**msrB Peptide methionine sulfoxide reductase MsrB in Escherichia coli**

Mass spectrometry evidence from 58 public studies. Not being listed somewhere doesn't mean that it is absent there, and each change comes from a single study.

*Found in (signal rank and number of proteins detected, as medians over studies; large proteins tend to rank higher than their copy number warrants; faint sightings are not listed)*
cultured cells — no. 720 of 1800 (51 studies, middle half 580 to 960)
biofilm — no. 790 of 2100 (2 studies, 560 to 1000)
cultured cells (Escherichia coli with Escherichia phage hildybeyeler) — no. 930 of 2400 (1 study)
cultured cells (Escherichia coli with Escherichia virus T7) — no. 1100 of 2700 (1 study)
cultured cells (Escherichia coli with Piromyces finnis) — no. 1000 of 1600 (1 study)

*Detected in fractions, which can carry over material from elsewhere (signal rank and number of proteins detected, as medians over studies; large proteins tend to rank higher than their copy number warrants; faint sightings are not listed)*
cultured cells, soluble fraction — no. 580 of 2100 (1 study)
cultured cells, insoluble fraction — no. 610 of 2200 (1 study)

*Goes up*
Escherichia coli MG1655 cells grown in LB; dnaKJ and lon deletion vs wild type: 1.5x (n=2)
Escherichia coli BW25113 cultures carrying the pMW118 vector; ssrA deletion vs wild type, both with pMW118 vector: 1.8x (n=3)
Escherichia coli K-12 cells; editing-deficient IleRS vs wild-type IleRS, both with clpB deletion and valine added: 1.7x (n=4)
Escherichia coli K-12 cells; valine added vs no addition, editing-deficient IleRS: 1.8x (n=4)
Escherichia coli K-12 cells; norvaline added vs no addition, editing-deficient IleRS: 2.1x (n=4)
uropathogenic Escherichia coli CFT073 cells grown in MOPS glucose minimal medium; aerobic vs anaerobic growth, wild type: 3.1x (n=3)
Escherichia coli K-12 MG1655 cells grown in MOPS glucose minimal medium; aerobic vs anaerobic growth, wild type: 4.2x (n=3)
Escherichia coli K-12 DH5α cells grown in M9LB medium; exponential phase vs lag phase: 2.3x (n=3)
OOPS interphase (protein-RNA adducts) from UV-cross-linked Escherichia coli K-12 DH5α cells grown in M9LB medium; exponential phase vs lag phase: 1.8x (n=3)
Escherichia coli BW25113 cells grown anaerobically in LB with nitrate; mnmA deletion vs wild type: 1.7x (n=3)
engineered formatotrophic Escherichia coli K4 strains; K4M* strain vs K4e parental strain: 21x (n=3)
engineered formatotrophic Escherichia coli K4 strains; evolved K4Me1 vs K4e parental strain: 23x (n=3)
engineered formatotrophic Escherichia coli K4 strains; evolved K4Me2 vs K4e parental strain: 25x (n=3)
Escherichia coli BW25113 cells grown in Mueller Hinton broth, exponential phase; tolC ybjP double deletion vs wild type, exponential phase: 1.6x (n=3)
cultured Escherichia coli K-12 MG1655 cells grown in LB broth; lyophilized vs flash-frozen cell pellets before bead-beating: 2.1x (n=5)

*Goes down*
Escherichia coli W3110 Δrha cells carrying a rhamnose-inducible expression vector, grown in LB; periplasmic hGH production (Hbp signal peptide) vs empty vector: quantified only in empty vector (n=3)
Escherichia coli W3110 Δrha cells carrying a rhamnose-inducible expression vector, grown in LB; periplasmic hGH production (PhoA signal peptide) vs empty vector: quantified only in empty vector (n=3)
Escherichia coli K-12 MG1655 cells grown in MOPS glucose minimal medium; fur deletion vs wild type, anaerobic growth: 2.1x (n=3)
Escherichia coli K-12 MG1655 cells grown in MOPS glucose minimal medium; fur deletion vs wild type, aerobic growth: 2.5x (n=3)
Escherichia coli K-12 cells growing in LB; 90 min outgrowth vs stationary phase (0 min): 5.6x (n=2)
Escherichia coli K-12 DH5α cells grown in M9LB medium; early stationary phase vs exponential phase: 2.5x (n=3)
OOPS interphase (protein-RNA adducts) from UV-cross-linked Escherichia coli K-12 DH5α cells grown in M9LB medium; early stationary phase vs exponential phase: 1.9x (n=3)
Escherichia coli K-12 MG1655 cells grown in Gutnick minimal medium and nitrogen-starved for 24 h; hfq deletion vs wild type: 2x (n=3)
Escherichia coli BW25113 cells grown anaerobically in LB with nitrate; 2,2'-dipyridyl (iron chelation) vs no chelator, in tusA deletion: 1.8x (n=3)
engineered formatotrophic Escherichia coli K4 strains carrying the mevalonate pathway plasmid; evolved K4Me1 vs K4e parental strain, during mevalonate production: 1.8x (n=4)

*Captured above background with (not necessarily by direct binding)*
soluble lysate of Escherichia coli on Ni-NTA columns; Resc4 pull-down vs column without bait: quantified only in Resc4 bait (n=2)

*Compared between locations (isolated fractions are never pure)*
Escherichia coli K-12 MG1655 cells grown in LB to early stationary phase; Tris/Triton X-100-soluble fraction vs Tris-soluble fraction: quantified only in Tris-soluble (n=3)